Title: fasn – Fatty acid synthase in Danio rerio

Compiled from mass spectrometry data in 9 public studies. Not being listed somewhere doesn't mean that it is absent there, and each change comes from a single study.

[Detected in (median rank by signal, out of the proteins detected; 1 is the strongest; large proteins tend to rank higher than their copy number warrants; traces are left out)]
- PAC2 cells | no. 220 of 6400 (1 study)
- sperm | no. 270 of 4700 (1 study)
- liver | no. 460 of 3000 (2 studies, 290 to 620)
- eye | no. 930 of 2700 (1 study)
- embryo | no. 2100 of 5700 (2 studies, 1200 to 3000)
- larva | no. 3100 of 6000 (1 study)
- larval trunk | no. 4300 of 6800 (1 study)

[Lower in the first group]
- zebrafish PAC2 embryonic cell line cultured cells | day 28 (late stationary phase) vs day 4 (early exponential phase) | 3x (n=3)
- zebrafish PAC2 embryonic cell line cultured cells | day 18 (early stationary phase) vs day 7 (mid-exponential phase) | 1.9x (n=3)